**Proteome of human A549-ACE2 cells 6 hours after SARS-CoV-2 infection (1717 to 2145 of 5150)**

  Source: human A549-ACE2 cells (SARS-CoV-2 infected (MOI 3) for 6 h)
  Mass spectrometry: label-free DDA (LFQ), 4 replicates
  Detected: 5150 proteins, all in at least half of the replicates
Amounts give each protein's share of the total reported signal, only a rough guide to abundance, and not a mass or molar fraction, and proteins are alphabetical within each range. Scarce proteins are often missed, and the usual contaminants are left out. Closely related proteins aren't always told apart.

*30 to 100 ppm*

| gene | matched species |
| --- | --- |
| 3a | Severe acute respiratory syndrome coronavirus 2 |
| AAGAB | Homo sapiens |
| AATF | Homo sapiens |
| ACAA2 | Homo sapiens |
| ACAD9 | Homo sapiens |
| ACADSB | Homo sapiens |
| ACADVL | Homo sapiens |
| ACOT13 | Homo sapiens |
| ACOT2 | Homo sapiens |
| ADD1 | Homo sapiens |
| ADNP | Homo sapiens |
| AGR2 | Homo sapiens |
| AHCTF1 | Homo sapiens |
| AK4 | Homo sapiens |
| AK6 | Homo sapiens |
| AKAP1 | Homo sapiens |
| AKAP17A | Homo sapiens |
| AKAP8 | Homo sapiens |
| AKR1A1 | Homo sapiens |
| ALCAM | Homo sapiens |
| ANAPC7 | Homo sapiens |
| ANKFY1 | Homo sapiens |
| ANXA3 | Homo sapiens |
| AP1M1 | Homo sapiens |
| AP2M1 | Homo sapiens |
| AQR | Homo sapiens |
| ARFIP1 | Homo sapiens |
| ARFIP2 | Homo sapiens |
| ARHGAP1 | Homo sapiens |
| ARHGEF1 | Homo sapiens |
| ARID2 | Homo sapiens |
| ARL1 | Homo sapiens |
| ARL8B | Homo sapiens |
| ARMC6 | Homo sapiens |
| ARMT1 | Homo sapiens |
| ARPC5L | Homo sapiens |
| ASCC3 | Homo sapiens |
| ASPH | Homo sapiens |
| ATAD1 | Homo sapiens |
| ATG3 | Homo sapiens |
| ATP5MJ | Homo sapiens |
| ATP6V1G1 | Homo sapiens |
| ATP6V1H | Homo sapiens |
| BAG3 | Homo sapiens |
| BAX | Homo sapiens |
| BAZ1A | Homo sapiens |
| BICD2 | Homo sapiens |
| BPNT2 | Homo sapiens |
| BRD4 | Homo sapiens |
| C9orf78 | Homo sapiens |
| CAVIN1 | Homo sapiens |
| CCDC12 | Homo sapiens |
| CD99 | Homo sapiens |
| CDK11B | Homo sapiens |
| CDK2 | Homo sapiens |
| CELF1 | Homo sapiens |
| CENPV | Homo sapiens |
| CHD1 | Homo sapiens |
| CHMP4A | Homo sapiens |
| CIAO1 | Homo sapiens |
| CIAO2B | Homo sapiens |
| CIP2A | Homo sapiens |
| CISD2 | Homo sapiens |
| CLASP1 | Homo sapiens |
| CLIP1 | Homo sapiens |
| CLPP | Homo sapiens |
| CLPTM1 | Homo sapiens |
| CLTB | Homo sapiens |
| CNOT9 | Homo sapiens |
| COASY | Homo sapiens |
| COLGALT1 | Homo sapiens |
| CORO7 | Homo sapiens |
| COX6B1 | Homo sapiens |
| CPNE1 | Homo sapiens |
| CPSF1 | Homo sapiens |
| CRNKL1 | Homo sapiens |
| CROCC | Homo sapiens |
| CSNK1A1 | Homo sapiens |
| CSRP1 | Homo sapiens |
| CSTF1 | Homo sapiens |
| CTBP1 | Homo sapiens |
| CTR9 | Homo sapiens |
| CTSB | Homo sapiens |
| CZIB | Homo sapiens |
| DAD1 | Homo sapiens |
| DCAF13 | Homo sapiens |
| DCAF7 | Homo sapiens |
| DCPS | Homo sapiens |
| DCTN3 | Homo sapiens |
| DCTN4 | Homo sapiens |
| DDAH1 | Homo sapiens |
| DDI2 | Homo sapiens |
| DDX41 | Homo sapiens |
| DDX50 | Homo sapiens |
| DDX52 | Homo sapiens |
| DHCR7 | Homo sapiens |
| DHX16 | Homo sapiens |
| DHX38 | Homo sapiens |
| DIMT1 | Homo sapiens |
| DNTTIP2 | Homo sapiens |
| DOCK7 | Homo sapiens |
| DPH5 | Homo sapiens |
| DR1 | Homo sapiens |
| DUSP3 | Homo sapiens |
| DYNC1LI2 | Homo sapiens |
| EIF2B2 | Homo sapiens |
| EIF2B3 | Homo sapiens |
| EIF2D | Homo sapiens |
| EMG1 | Homo sapiens |
| EPB41L3 | Homo sapiens |
| ERGIC1 | Homo sapiens |
| ESF1 | Homo sapiens |
| ESYT2 | Homo sapiens |
| EXOC7 | Homo sapiens |
| EXOSC3 | Homo sapiens |
| EXOSC6 | Homo sapiens |
| FAF1 | Homo sapiens |
| FAHD1 | Homo sapiens |
| FAHD2A/FAHD2B | Homo sapiens |
| FAM162A | Homo sapiens |
| FAM98A | Homo sapiens |
| FAM98B | Homo sapiens |
| FBLN1 | Homo sapiens |
| FIS1 | Homo sapiens |
| FKBP2 | Homo sapiens |
| FKBP5 | Homo sapiens |
| FLOT2 | Homo sapiens |
| FN1 | Homo sapiens |
| FNTA | Homo sapiens |
| FXR2 | Homo sapiens |
| GAA | Homo sapiens |
| GABARAPL2 | Homo sapiens |
| GALNT2 | Homo sapiens |
| GGCT | Homo sapiens |
| GINS3 | Homo sapiens |
| GINS4 | Homo sapiens |
| GIPC1 | Homo sapiens |
| GLMN | Homo sapiens |
| GLRX5 | Homo sapiens |
| GLUL | Homo sapiens |
| GMFB | Homo sapiens |
| GNB2 | Homo sapiens |
| GNE | Homo sapiens |
| GNL2 | Homo sapiens |
| GNL3L | Homo sapiens |
| GNPNAT1 | Homo sapiens |
| GOLGA2 | Homo sapiens |
| GOLGA3 | Homo sapiens |
| GORASP2 | Homo sapiens |
| GPD2 | Homo sapiens |
| GPKOW | Homo sapiens |
| GSN | Homo sapiens |
| GSTM2 | Homo sapiens |
| GTF2F1 | Homo sapiens |
| H1-4 | Homo sapiens |
| HEATR3 | Homo sapiens |
| HEBP2 | Homo sapiens |
| HEXIM1 | Homo sapiens |
| HIBADH | Homo sapiens |
| HIBCH | Homo sapiens |
| HLA-A | Homo sapiens |
| HLTF | Homo sapiens |
| HNRNPLL | Homo sapiens |
| HS2ST1 | Homo sapiens |
| IDH3G | Homo sapiens |
| IKBIP | Homo sapiens |
| ILK | Homo sapiens |
| IMP3 | Homo sapiens |
| INF2 | Homo sapiens |
| INTS3 | Homo sapiens |
| JMJD6 | Homo sapiens |
| JUP | Homo sapiens |
| KCTD12 | Homo sapiens |
| KDELR2 | Homo sapiens |
| KDM1A | Homo sapiens |
| KLC2 | Homo sapiens |
| KRI1 | Homo sapiens |
| KYAT3 | Homo sapiens |
| LAMP1 | Homo sapiens |
| LAMTOR1 | Homo sapiens |
| LARP4 | Homo sapiens |
| LARP4B | Homo sapiens |
| LARP7 | Homo sapiens |
| LARS2 | Homo sapiens |
| LAS1L | Homo sapiens |
| LIG1 | Homo sapiens |
| LRBA | Homo sapiens |
| LRPAP1 | Homo sapiens |
| LSM1 | Homo sapiens |
| LSM14A | Homo sapiens |
| LSM2 | Homo sapiens |
| LSM5 | Homo sapiens |
| LTV1 | Homo sapiens |
| LUC7L | Homo sapiens |
| MBD3 | Homo sapiens |
| MBNL1 | Homo sapiens |
| ME2 | Homo sapiens |
| MESD | Homo sapiens |
| MEX3D | Homo sapiens |
| MFAP1 | Homo sapiens |
| MIPEP | Homo sapiens |
| MIX23 | Homo sapiens |
| MMUT | Homo sapiens |
| MOGS | Homo sapiens |
| MOV10 | Homo sapiens |
| MPRIP | Homo sapiens |
| MRPL1 | Homo sapiens |
| MRPL10 | Homo sapiens |
| MRPL11 | Homo sapiens |
| MRPL13 | Homo sapiens |
| MRPL15 | Homo sapiens |
| MRPL19 | Homo sapiens |
| MRPL37 | Homo sapiens |
| MRPL39 | Homo sapiens |
| MRPL4 | Homo sapiens |
| MRPL44 | Homo sapiens |
| MRPL49 | Homo sapiens |
| MRPL50 | Homo sapiens |
| MRPL53 | Homo sapiens |
| MRPS2 | Homo sapiens |
| MRPS25 | Homo sapiens |
| MRPS28 | Homo sapiens |
| MTOR | Homo sapiens |
| MTR | Homo sapiens |
| MTX1 | Homo sapiens |
| MYH14 | Homo sapiens |
| MYO6 | Homo sapiens |
| NAA25 | Homo sapiens |
| NCLN | Homo sapiens |
| NCSTN | Homo sapiens |
| NDRG3 | Homo sapiens |
| NDUFA10 | Homo sapiens |
| NDUFA13 | Homo sapiens |
| NDUFA8 | Homo sapiens |
| NDUFA9 | Homo sapiens |
| NDUFB10 | Homo sapiens |
| NDUFV1 | Homo sapiens |
| NDUFV2 | Homo sapiens |
| NFS1 | Homo sapiens |
| NGDN | Homo sapiens |
| NHP2 | Homo sapiens |
| NIF3L1 | Homo sapiens |
| NIFK | Homo sapiens |
| NIP7 | Homo sapiens |
| NIPSNAP2 | Homo sapiens |
| NIT2 | Homo sapiens |
| NMD3 | Homo sapiens |
| NOL11 | Homo sapiens |
| NOL6 | Homo sapiens |
| NOL9 | Homo sapiens |
| NOP53 | Homo sapiens |
| NSA2 | Homo sapiens |
| NTMT1 | Homo sapiens |
| NUCKS1 | Homo sapiens |
| NUDCD2 | Homo sapiens |
| NUDT11/NUDT10 | Homo sapiens |
| NUFIP2 | Homo sapiens |
| NUP85 | Homo sapiens |
| NUP88 | Homo sapiens |
| NXF1 | Homo sapiens |
| OGA | Homo sapiens |
| OGDH | Homo sapiens |
| OSBP | Homo sapiens |
| P3H1 | Homo sapiens |
| PAIP1 | Homo sapiens |
| PALLD | Homo sapiens |
| PALS2 | Homo sapiens |
| PAPOLA | Homo sapiens |
| PBK | Homo sapiens |
| PCK2 | Homo sapiens |
| PDCD6 | Homo sapiens |
| PDCL3 | Homo sapiens |
| PDXDC1 | Homo sapiens |
| PEA15 | Homo sapiens |
| PEF1 | Homo sapiens |
| PELO | Homo sapiens |
| PEX19 | Homo sapiens |
| PFDN4 | Homo sapiens |
| PGRMC2 | Homo sapiens |
| PICALM | Homo sapiens |
| PLCG1 | Homo sapiens |
| PLOD1 | Homo sapiens |
| PLOD2 | Homo sapiens |
| PLPBP | Homo sapiens |
| PM20D2 | Homo sapiens |
| PMM2 | Homo sapiens |
| PMVK | Homo sapiens |
| PNO1 | Homo sapiens |
| PNPO | Homo sapiens |
| POFUT1 | Homo sapiens |
| POLDIP2 | Homo sapiens |
| POLR1A | Homo sapiens |
| POLR3A | Homo sapiens |
| PPAN | Homo sapiens |
| PPFIA1 | Homo sapiens |
| PPIE | Homo sapiens |
| PPP1R10 | Homo sapiens |
| PPP2R1B | Homo sapiens |
| PPP2R5D | Homo sapiens |
| PPP3R1 | Homo sapiens |
| PPP4R2 | Homo sapiens |
| PRKAG1 | Homo sapiens |
| PRKRA | Homo sapiens |
| PRMT3 | Homo sapiens |
| PRRC1 | Homo sapiens |
| PSMF1 | Homo sapiens |
| PTMS | Homo sapiens |
| PTPN1 | Homo sapiens |
| PTRH2 | Homo sapiens |
| PUS1 | Homo sapiens |
| PYM1 | Homo sapiens |
| RAB18 | Homo sapiens |
| RAB21 | Homo sapiens |
| RAB3GAP1 | Homo sapiens |
| RAB3GAP2 | Homo sapiens |
| RAB8A | Homo sapiens |
| RAD21 | Homo sapiens |
| RANBP3 | Homo sapiens |
| RBBP6 | Homo sapiens |
| RBM34 | Homo sapiens |
| RDH11 | Homo sapiens |
| RELA | Homo sapiens |
| REXO2 | Homo sapiens |
| RFC5 | Homo sapiens |
| RIOK1 | Homo sapiens |
| RIOX2 | Homo sapiens |
| RNASEH2B | Homo sapiens |
| RNF114 | Homo sapiens |
| RNF2 | Homo sapiens |
| RPRD1A | Homo sapiens |
| RPS27L | Homo sapiens |
| RRM2 | Homo sapiens |
| RRP15 | Homo sapiens |
| RRP7A | Homo sapiens |
| RTN1 | Homo sapiens |
| RUFY1 | Homo sapiens |
| SAAL1 | Homo sapiens |
| SCARB2 | Homo sapiens |
| SCO1 | Homo sapiens |
| SCRN1 | Homo sapiens |
| SCYL1 | Homo sapiens |
| SDAD1 | Homo sapiens |
| SDF4 | Homo sapiens |
| SEC11A | Homo sapiens |
| SEC16A | Homo sapiens |
| SEC23B | Homo sapiens |
| SEC63 | Homo sapiens |
| SEH1L | Homo sapiens |
| SERPINB1 | Homo sapiens |
| SH3BGRL3 | Homo sapiens |
| SHTN1 | Homo sapiens |
| SIN3A | Homo sapiens |
| SKIC3 | Homo sapiens |
| SLC16A1 | Homo sapiens |
| SLC25A1 | Homo sapiens |
| SLC25A10 | Homo sapiens |
| SLC25A24 | Homo sapiens |
| SLC4A1AP | Homo sapiens |
| SMAD5 | Homo sapiens |
| SMARCC2 | Homo sapiens |
| SMARCE1 | Homo sapiens |
| SMCHD1 | Homo sapiens |
| SNAP23 | Homo sapiens |
| SNCA | Homo sapiens |
| SNX27 | Homo sapiens |
| SNX6 | Homo sapiens |
| SPEN | Homo sapiens |
| STAT3 | Homo sapiens |
| STX12 | Homo sapiens |
| STX5 | Homo sapiens |
| SUPV3L1 | Homo sapiens |
| SYMPK | Homo sapiens |
| TARS2 | Homo sapiens |
| TBCD | Homo sapiens |
| TBL2 | Homo sapiens |
| TCAF1 | Homo sapiens |
| TELO2 | Homo sapiens |
| TEX10 | Homo sapiens |
| TFIP11 | Homo sapiens |
| THUMPD1 | Homo sapiens |
| TIMM10 | Homo sapiens |
| TIMM9 | Homo sapiens |
| TKFC | Homo sapiens |
| TLE3 | Homo sapiens |
| TMED4 | Homo sapiens |
| TMED5 | Homo sapiens |
| TMEM109 | Homo sapiens |
| TMEM214 | Homo sapiens |
| TMEM33 | Homo sapiens |
| TMX2 | Homo sapiens |
| TPM2 | Homo sapiens |
| TPP2 | Homo sapiens |
| TPX2 | Homo sapiens |
| TRIR | Homo sapiens |
| TRMT1L | Homo sapiens |
| TRMT5 | Homo sapiens |
| TRUB1 | Homo sapiens |
| TUBA1A/TUBA3D/TUBA3C/… | Homo sapiens |
| TUBB4A | Homo sapiens |
| TUBGCP2 | Homo sapiens |
| TXN2 | Homo sapiens |
| UBA3 | Homo sapiens |
| UBLCP1 | Homo sapiens |
| UBR5 | Homo sapiens |
| UFD1 | Homo sapiens |
| UFL1 | Homo sapiens |
| UPF3B | Homo sapiens |
| UQCR10 | Homo sapiens |
| UQCRB | Homo sapiens |
| URB1 | Homo sapiens |
| USP15 | Homo sapiens |
| VPS4B | Homo sapiens |
| VTA1 | Homo sapiens |
| WAPL | Homo sapiens |
| WBP2 | Homo sapiens |
| WDR11 | Homo sapiens |
| WDR44 | Homo sapiens |
| WDR5 | Homo sapiens |
| WDR75 | Homo sapiens |
| WDR82 | Homo sapiens |
| XAB2 | Homo sapiens |
| XPO7 | Homo sapiens |
| YKT6 | Homo sapiens |
| YME1L1 | Homo sapiens |
| YTHDF3 | Homo sapiens |
| YY1 | Homo sapiens |
| ZCCHC8 | Homo sapiens |
| ZNF598 | Homo sapiens |
| ZRANB2 | Homo sapiens |